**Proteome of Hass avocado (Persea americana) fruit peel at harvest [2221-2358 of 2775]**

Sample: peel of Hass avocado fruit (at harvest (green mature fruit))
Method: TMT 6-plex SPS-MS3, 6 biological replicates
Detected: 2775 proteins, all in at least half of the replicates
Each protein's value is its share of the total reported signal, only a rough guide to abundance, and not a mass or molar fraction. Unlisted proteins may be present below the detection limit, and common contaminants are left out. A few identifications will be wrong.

| rank | gene or accession | description | abundance (ppm) | seen in |
| --- | --- | --- | --- | --- |
| 2221 | PaCtg1085g31554-t1_31554 | swissprot: Cinnamoyl-CoA reductase 1 | 47 | 3/6 |
| 2222 | PaChr3g12064-t1_12064 | uncharacterized protein LOC108325203 | 47 | 6/6 |
| 2223 | PaCtg0632g28648-t1_28648 | swissprot: NADH dehydrogenase [ubiquinone] iron-sulfur protein 2 | 47 | 3/6 |
| 2224 | PaCtg0555g28073-t1_28073 | mercator4v5.0: EC_3.4 hydrolase acting on peptide bond (peptidase) | 47 | 3/6 |
| 2225 | PaCtg0849g30161-t1_30161 | swissprot: UDP-glucuronic acid decarboxylase 2 | 47 | 6/6 |
| 2226 | PaChr1g01055-t1_1055 | swissprot: Heterogeneous nuclear ribonucleoprotein 1 | 47 | 6/6 |
| 2227 | PaChr3g12446-t1_12446 | swissprot: Long chain acyl-CoA synthetase 1 | 47 | 6/6 |
| 2228 | PaCtg1139g31875-t1_31875 | swissprot: Oligouridylate-binding protein 1 | 47 | 3/6 |
| 2229 | PaChr8g21803-t1_21803 | swissprot: Protein BOLA4, chloroplastic/mitochondrial | 46 | 6/6 |
| 2230 | PaCtg0443g27309-t1_27309 | swissprot: Nuclear pore complex protein NUP54 | 46 | 6/6 |
| 2231 | PaChr8g23067-t1_23067 | swissprot: Protein NUCLEAR FUSION DEFECTIVE 5, mitochondrial | 46 | 3/6 |
| 2232 | PaCtg2561g37631-t1_37631 | swissprot: Ferredoxin-1, chloroplastic | 46 | 6/6 |
| 2233 | PaChr2g08163-t1_8163 | swissprot: 60S ribosomal protein L38 | 46 | 3/6 |
| 2234 | PaChr2g11200-t1_11200 | swissprot: 1-aminocyclopropane-1-carboxylate oxidase homolog 1 | 46 | 3/6 |
| 2235 | PaChr4g14380-t1_14380 | swissprot: Protein TIC 55, chloroplastic | 46 | 3/6 |
| 2236 | PaChr5g15885-t1_15885 | swissprot: Probable 4-hydroxy-tetrahydrodipicolinate reductase 1, chloroplastic | 46 | 6/6 |
| 2237 | PaCtg0672g29011-t1_29011 | swissprot: ADP-ribosylation factor 1 | 45 | 3/6 |
| 2238 | PaCtg1078g31482-t1_31482 | swissprot: MA3 DOMAIN-CONTAINING TRANSLATION REGULATORY FACTOR 1 | 45 | 3/6 |
| 2239 | PaCtg0981g30972-t1_30972 | swissprot: Mannose-1-phosphate guanylyltransferase 1 | 45 | 6/6 |
| 2240 | PaCtg1139g31879-t1_31879 | swissprot: AIG2-like protein D | 45 | 6/6 |
| 2241 | PaChr8g23578-t1_23578 | swissprot: Uridine kinase-like protein 1, chloroplastic | 45 | 6/6 |
| 2242 | PaCtg2280g36891-t1_36891 | swissprot: Argininosuccinate synthase, chloroplastic | 45 | 6/6 |
| 2243 | PaCtg1163g32041-t1_32041 | uncharacterized protein LOC105779482 | 45 | 3/6 |
| 2244 | PaCtg0827g30084-t1_30084 | swissprot: bHLH transcription factor RHL1 | 45 | 6/6 |
| 2245 | PaCtg0372g26909-t1_26909 | swissprot: Probable acetyl-CoA acetyltransferase, cytosolic 2 | 45 | 6/6 |
| 2246 | PaChr7g20144-t1_20144 | swissprot: Chaperone protein dnaJ A7A, chloroplastic | 45 | 6/6 |
| 2247 | PaChr1g03075-t1_3075 | swissprot: D-2-hydroxyglutarate dehydrogenase, mitochondrial | 45 | 6/6 |
| 2248 | PaChr5g17483-t1_17483 | swissprot: Nudix hydrolase 26, chloroplastic | 45 | 6/6 |
| 2249 | PaChr9g25026-t1_25026 | swissprot: 3-hydroxyisobutyryl-CoA hydrolase 1 | 45 | 6/6 |
| 2250 | PaChr8g22007-t1_22007 | swissprot: Mitochondrial carnitine/acylcarnitine carrier-like protein | 44 | 3/6 |
| 2251 | PaChr1g00461-t1_461 | swissprot: SNF1-related protein kinase regulatory subunit gamma-1-like | 44 | 3/6 |
| 2252 | PaChr2g08368-t1_8368 | swissprot: K(+) efflux antiporter 1, chloroplastic | 44 | 6/6 |
| 2253 | PaCtg1564g34195-t1_34195 | swissprot: Probable pyridoxal 5'-phosphate synthase subunit PDX1 | 44 | 3/6 |
| 2254 | PaChr1g02759-t1_2759 | swissprot: Sorbitol dehydrogenase | 44 | 3/6 |
| 2255 | PaChr4g15196-t1_15196 | swissprot: Auxilin-related protein 1 | 44 | 6/6 |
| 2256 | PaChr1g01149-t1_1149 | swissprot: Probable anion transporter 4, chloroplastic | 44 | 3/6 |
| 2257 | PaChr1g01619-t1_1619 | swissprot: Signal peptide peptidase-like 2 | 44 | 6/6 |
| 2258 | PaChr1g00009-t1_9 | swissprot: Cystathionine gamma-synthase 1, chloroplastic | 44 | 6/6 |
| 2259 | PaChr8g23042-t1_23042 | mercator4v5.0: pre-mRNA-processing protein *(LUC7) | 44 | 3/6 |
| 2260 | PaChr2g11312-t1_11312 | swissprot: Non-functional NADPH-dependent codeinone reductase 2 | 44 | 6/6 |
| 2261 | PaCtg5767g42601-t1_42601 | swissprot: Caffeic acid 3-O-methyltransferase 1 | 44 | 6/6 |
| 2262 | PaChr6g19355-t1_19355 | swissprot: AT-hook motif nuclear-localized protein 16 | 44 | 6/6 |
| 2263 | PaChr8g22695-t1_22695 | swissprot: Mitogen-activated protein kinase homolog D5 | 44 | 6/6 |
| 2264 | PaChr8g21964-t1_21964 | swissprot: Eukaryotic translation initiation factor 4G | 44 | 6/6 |
| 2265 | PaChr3g12559-t1_12559 | swissprot: Electron transfer flavoprotein subunit alpha, mitochondrial | 43 | 3/6 |
| 2266 | PaCtg1266g32642-t1_32642 | swissprot: DnaJ protein ERDJ3B | 43 | 6/6 |
| 2267 | PaChr2g10609-t1_10609 | swissprot: Serine carboxypeptidase 1 | 43 | 6/6 |
| 2268 | PaChr1g01383-t1_1383 | swissprot: Transcription factor Pur-alpha 1 | 43 | 6/6 |
| 2269 | PaChr5g18255-t1_18255 | swissprot: Pumilio homolog 2 | 43 | 6/6 |
| 2270 | PaChr1g00803-t1_803 | swissprot: Glycine-rich RNA-binding protein RZ1C | 43 | 3/6 |
| 2271 | PaChr8g22215-t1_22215 | swissprot: Fasciclin-like arabinogalactan protein 8 | 43 | 6/6 |
| 2272 | PaChr7g21133-t1_21133 | swissprot: Serine/threonine-protein kinase ATM | 43 | 3/6 |
| 2273 | PaChr3g14067-t1_14067 | swissprot: SNW/SKI-interacting protein A | 43 | 6/6 |
| 2274 | PaChr12g07328-t1_7328 | swissprot: Electron transfer flavoprotein-ubiquinone oxidoreductase, mitochondrial | 43 | 6/6 |
| 2275 | PaChr1g02429-t1_2429 | uncharacterized protein LOC105790489 | 43 | 6/6 |
| 2276 | PaChr3g13588-t1_13588 | mercator4v5.0: nucleocytoplasmic import karyopherin *(IMB3) | 43 | 3/6 |
| 2277 | PaChr1g00834-t1_834 | swissprot: SH3 domain-containing protein 2 | 43 | 3/6 |
| 2278 | PaChr3g13280-t1_13280 | swissprot: Argininosuccinate lyase, chloroplastic | 43 | 6/6 |
| 2279 | PaChr9g24622-t1_24622 | uncharacterized protein LOC7466279 isoform X1 | 43 | 3/6 |
| 2280 | PaChr2g10661-t1_10661 | swissprot: Ubiquitin-conjugating enzyme E2 27 | 43 | 3/6 |
| 2281 | PaChr3g12921-t1_12921 | swissprot: Phosphoinositide phospholipase C 6 | 43 | 3/6 |
| 2282 | PaChr5g15982-t1_15982 | swissprot: COP1-interacting protein 7 | 42 | 6/6 |
| 2283 | PaChr4g15032-t1_15032 | swissprot: Alpha-galactosidase | 42 | 3/6 |
| 2284 | PaChr5g16357-t1_16357 | swissprot: Proteasome activator subunit 4 | 42 | 3/6 |
| 2285 | PaChr8g22044-t1_22044 | uncharacterized protein LOC129310493 | 42 | 3/6 |
| 2286 | PaChr2g09810-t1_9810 | swissprot: Probable transcriptional regulatory protein At2g25830 | 42 | 6/6 |
| 2287 | PaChr10g04675-t1_4675 | swissprot: Signal recognition particle 54 kDa protein 2 | 42 | 6/6 |
| 2288 | PaChr3g12275-t1_12275 | swissprot: Protein VAC14 homolog | 42 | 6/6 |
| 2289 | PaChr1g02248-t1_2248 | swissprot: Beta-xylosidase/alpha-L-arabinofuranosidase 2 | 41 | 3/6 |
| 2290 | PaChr3g13469-t1_13469 | swissprot: N-terminal acetyltransferase A complex auxiliary subunit NAA15 | 41 | 6/6 |
| 2291 | PaChr2g10427-t1_10427 | uncharacterized protein LOC105782576 isoform X1 | 41 | 6/6 |
| 2292 | PaChr1g02635-t1_2635 | swissprot: RGS1-HXK1-interacting protein 1 | 41 | 6/6 |
| 2293 | PaChr8g22821-t1_22821 | uncharacterized protein LOC111906594 | 41 | 6/6 |
| 2294 | PaChr11g06180-t1_6180 | swissprot: Methylcrotonoyl-CoA carboxylase beta chain, mitochondrial | 41 | 3/6 |
| 2295 | PaCtg1482g33772-t1_33772 | swissprot: Protein BTR1 | 41 | 6/6 |
| 2296 | PaChr4g14844-t1_14844 | uncharacterized protein LOC105763124 isoform X1 | 41 | 3/6 |
| 2297 | PaCtg0995g31061-t1_31061 | uncharacterized protein LOC129284453 | 41 | 3/6 |
| 2298 | PaChr6g19158-t1_19158 | swissprot: Polyadenylate-binding protein 2 | 41 | 3/6 |
| 2299 | PaChr5g18238-t1_18238 | swissprot: Calmodulin-binding protein 60 B | 41 | 3/6 |
| 2300 | PaChr1g00564-t1_564 | mercator4v5.0: component *(mL40) of large mitoribosomal-subunit proteome | 41 | 6/6 |
| 2301 | PaChr12g07298-t1_7298 | uncharacterized protein LOC108332717 | 41 | 3/6 |
| 2302 | PaChr3g13850-t1_13850 | swissprot: LIM domain-containing protein WLIM1 | 41 | 3/6 |
| 2303 | PaChr12g07626-t1_7626 | swissprot: Splicing factor SF3a60 homolog | 41 | 6/6 |
| 2304 | PaChr5g17947-t1_17947 | swissprot: Acetylornithine aminotransferase, chloroplastic/mitochondrial | 41 | 3/6 |
| 2305 | PaChr6g19442-t1_19442 | lactoylglutathione lyase | 41 | 6/6 |
| 2306 | PaChr9g24177-t1_24177 | swissprot: Protease Do-like 7 | 41 | 3/6 |
| 2307 | PaChr12g07357-t1_7357 | uncharacterized protein LOC18104603 isoform X1 | 41 | 6/6 |
| 2308 | PaChr7g21116-t1_21116 | swissprot: Peptidyl-prolyl cis-trans isomerase CYP26-2, chloroplastic | 41 | 3/6 |
| 2309 | PaChr1g03180-t1_3180 | swissprot: Transmembrane 9 superfamily member 2 | 41 | 3/6 |
| 2310 | PaChr6g19086-t1_19086 | swissprot: Thylakoid lumenal protein TL20.3, chloroplastic | 40 | 6/6 |
| 2311 | PaChr10g04298-t1_4298 | swissprot: Cystathionine beta-lyase, chloroplastic | 40 | 3/6 |
| 2312 | PaChr1g00445-t1_445 | swissprot: Callose synthase 10 | 40 | 6/6 |
| 2313 | PaChr2g11113-t1_11113 | uncharacterized protein LOC105786397 | 40 | 6/6 |
| 2314 | PaChr1g00253-t1_253 | uncharacterized protein LOC129898725 | 40 | 3/6 |
| 2315 | PaChr9g23833-t1_23833 | swissprot: Nitrogen regulatory protein P-II homolog | 40 | 3/6 |
| 2316 | PaCtg0732g29444-t1_29444 | swissprot: Uridine kinase-like protein 4 | 40 | 3/6 |
| 2317 | PaChr4g14379-t1_14379 | swissprot: Putative GDP-L-fucose synthase 2 | 40 | 3/6 |
| 2318 | PaChr2g09028-t1_9028 | uncharacterized protein LOC105782471 isoform X1 | 39 | 3/6 |
| 2319 | PaCtg2074g36223-t1_36223 | swissprot: Subtilisin-like protease SBT3 | 39 | 6/6 |
| 2320 | PaChr2g08303-t1_8303 | swissprot: ALBINO3-like protein 1, chloroplastic | 39 | 6/6 |
| 2321 | PaChr3g12394-t1_12394 | swissprot: Pto-interacting protein 1 | 39 | 6/6 |
| 2322 | PaChr1g00743-t1_743 | swissprot: Histone acetyltransferase TAP1 | 39 | 3/6 |
| 2323 | PaChr7g21649-t1_21649 | swissprot: Oxysterol-binding protein-related protein 3C | 39 | 6/6 |
| 2324 | PaChr8g22596-t1_22596 | swissprot: FRIGIDA-like protein 3 | 39 | 3/6 |
| 2325 | PaChr11g06503-t1_6503 | swissprot: Partner of Y14 and mago | 38 | 6/6 |
| 2326 | PaChr8g23176-t1_23176 | swissprot: Inositol-tetrakisphosphate 1-kinase 5 | 38 | 6/6 |
| 2327 | PaChr5g17525-t1_17525 | swissprot: Dirigent protein 23 | 38 | 6/6 |
| 2328 | PaChr1g02546-t1_2546 | swissprot: ABC transporter B family member 25, mitochondrial | 38 | 6/6 |
| 2329 | PaChr8g23620-t1_23620 | swissprot: Photosystem I reaction center subunit XI, chloroplastic | 38 | 6/6 |
| 2330 | PaChr2g08209-t1_8209 | swissprot: Carboxyvinyl-carboxyphosphonate phosphorylmutase, chloroplastic | 38 | 3/6 |
| 2331 | PaCtg1388g33313-t1_33313 | uncharacterized protein LOC105782421 | 38 | 6/6 |
| 2332 | PaChr11g06688-t1_6688 | mercator4v5.0: component *(ACINUS) of RNA quality control Exon Junction complex | 38 | 3/6 |
| 2333 | PaChr1g01108-t1_1108 | swissprot: ABC transporter F family member 1 | 37 | 6/6 |
| 2334 | PaChr5g15795-t1_15795 | swissprot: Aspartic proteinase oryzasin-1 | 37 | 3/6 |
| 2335 | PaChr7g20641-t1_20641 | swissprot: RNA polymerase II transcriptional coactivator KIWI | 37 | 3/6 |
| 2336 | PaCtg0815g30021-t1_30021 | swissprot: Protein HOMOLOG OF MAMMALIAN LYST-INTERACTING PROTEIN 5 | 37 | 6/6 |
| 2337 | PaChr3g13049-t1_13049 | mercator4v5.0: EC_3.4 hydrolase acting on peptide bond (peptidase) & regulatory component *(DSS1/Sem1) of TREX-2 mRNP trafficking complex | 37 | 3/6 |
| 2338 | PaCtg1491g33814-t1_33814 | uncharacterized protein LOC107460476 | 37 | 6/6 |
| 2339 | PaChr6g19275-t1_19275 | swissprot: 30S ribosomal protein S20, chloroplastic | 37 | 3/6 |
| 2340 | PaCtg0398g27022-t1_27022 | mercator4v5.0: component *(mS35) of small mitoribosomal-subunit proteome | 37 | 3/6 |
| 2341 | PaCtg1910g35554-t1_35554 | swissprot: Syntaxin-22 | 37 | 3/6 |
| 2342 | PaChr3g11540-t1_11540 | swissprot: NADPH--cytochrome P450 reductase 1 | 36 | 6/6 |
| 2343 | PaChr1g00814-t1_814 | swissprot: Threonine dehydratase 1 biosynthetic, chloroplastic | 36 | 6/6 |
| 2344 | PaChr8g22535-t1_22535 | swissprot: Histone deacetylase complex subunit SAP18 | 36 | 3/6 |
| 2345 | PaCtg2194g36642-t1_36642 | swissprot: Mitochondrial intermembrane space import and assembly protein 40 homolog | 36 | 6/6 |
| 2346 | PaChr3g11796-t1_11796 | uncharacterized protein LOC108336073 | 36 | 3/6 |
| 2347 | PaChr8g23777-t1_23777 | swissprot: Monothiol glutaredoxin-S14, chloroplastic | 36 | 6/6 |
| 2348 | PaChr11g06042-t1_6042 | swissprot: Peptidyl-prolyl cis-trans isomerase PASTICCINO1 | 36 | 3/6 |
| 2349 | PaChr3g13998-t1_13998 | uncharacterized protein LOC111906074 | 36 | 6/6 |
| 2350 | PaChr5g16818-t1_16818 | swissprot: NADH dehydrogenase [ubiquinone] iron-sulfur protein 4, mitochondrial | 36 | 3/6 |
| 2351 | PaChr2g08406-t1_8406 | swissprot: 60S ribosomal protein L36-1 | 36 | 6/6 |
| 2352 | PaChr2g11213-t1_11213 | swissprot: E3 ubiquitin protein ligase RIE1 | 36 | 3/6 |
| 2353 | PaChr3g13793-t1_13793 | swissprot: Plastidial pyruvate kinase 1, chloroplastic | 36 | 3/6 |
| 2354 | PaChr11g06328-t1_6328 | swissprot: Pentatricopeptide repeat-containing protein At1g10270 | 36 | 6/6 |
| 2355 | PaChr9g25130-t1_25130 | swissprot: Alpha-aminoadipic semialdehyde synthase | 36 | 6/6 |
| 2356 | PaCtg0799g29942-t1_29942 | uncharacterized protein LOC105780450 | 35 | 3/6 |
| 2357 | PaChr5g15614-t1_15614 | uncharacterized protein LOC129871998 | 35 | 3/6 |
| 2358 | PaChr1g01249-t1_1249 | swissprot: Thioredoxin-like 3-1, chloroplastic | 35 | 3/6 |